Spryd7, SPRY domain-containing protein 7 in Rattus norvegicus

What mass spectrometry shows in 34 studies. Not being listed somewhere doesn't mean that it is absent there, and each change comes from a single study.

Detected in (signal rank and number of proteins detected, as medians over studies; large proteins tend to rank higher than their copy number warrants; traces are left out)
spermatids | rank 1100 of 4200 (1 study)
left atrium | rank 1400 of 5600 (1 study)
right atrium | rank 1400 of 5700 (1 study)
spermatocytes | rank 1300 of 4300 (1 study)
neurointermediate lobe of pituitary | rank 1800 of 7400 (2 studies, 1500 to 2200)
prostate | rank 1300 of 3900 (1 study)
cultured neuronal cells | rank 2100 of 6300 (1 study)
frontal cortex | rank 1900 of 4800 (1 study)
cerebellar white matter | rank 2000 of 4900 (1 study)
INS-1E cells | rank 3100 of 10000 (1 study)
cerebellum molecular layer | rank 2300 of 5100 (1 study)
lateral septum | rank 2100 of 3800 (1 study)
PC12 cells | rank 2200 of 3600 (1 study)
heart left ventricle | rank 2300 of 3900 (1 study)
kidney tubules | rank 2900 of 5900 (1 study)
submandibular gland | rank 2600 of 4700 (1 study)
oligodendrocyte precursor cells | rank 2300 of 3400 (1 study)
spinal cord | rank 3000 of 5500 (2 studies, 2200 to 3900)
right ventricle | rank 3000 of 5300 (1 study)
left ventricle | rank 3000 of 5400 (1 study)
heart | rank 3000 of 5400 (4 studies, 2200 to 4500)
hippocampus | rank 3300 of 6400 (4 studies, 2000 to 4100)
glomerulus | rank 3300 of 6200 (1 study)
Sertoli cells | rank 2900 of 4400 (1 study)
NR8383 cells | rank 3500 of 6000 (1 study)
trigeminal ganglion | rank 3100 of 4800 (1 study)
medial amygdala | rank 3100 of 4500 (1 study)
kidney | rank 4100 of 7600 (2 studies, 3400 to 4800)
bone marrow mesenchymal stromal cells | rank 4300 of 7300 (1 study)
primitive heart tube | rank 4400 of 7100 (1 study)
heart primordium | rank 5000 of 7200 (1 study)

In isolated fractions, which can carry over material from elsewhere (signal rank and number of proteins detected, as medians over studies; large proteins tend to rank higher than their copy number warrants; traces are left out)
L6 myoblasts, membranes | rank 880 of 6200 (1 study)
liver, microsomes | rank 1000 of 5400 (1 study)
brain, synaptic vesicles | rank 880 of 3200 (1 study)
INS-1E cells, nucleus | rank 2000 of 9300 (1 study)
INS-1E cells, membranes | rank 2500 of 9300 (1 study)

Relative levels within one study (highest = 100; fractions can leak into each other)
left atrium 100, right atrium 87, right ventricle 19, left ventricle 17
fractions of INS-1E cells: nucleus 100, membranes 47, whole 46, cytoplasm 8

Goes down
membrane-enriched fraction of rat L6 myoblast cell line differentiated into myotubes; 7-day myotubes vs undifferentiated myoblasts: 1.3× (n=3)

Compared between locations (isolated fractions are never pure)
Rattus norvegicus INS-1E cells; cytoplasm vs total lysate: 7.1× lower (n=3)
Rattus norvegicus INS-1E cells; nucleus vs total lysate: 2.1× higher (n=3)
heart tissue of rats; left atrium vs left ventricle: 4.8× higher (n=3)
heart tissue of rats; right atrium vs right ventricle: 4.5× higher (n=3)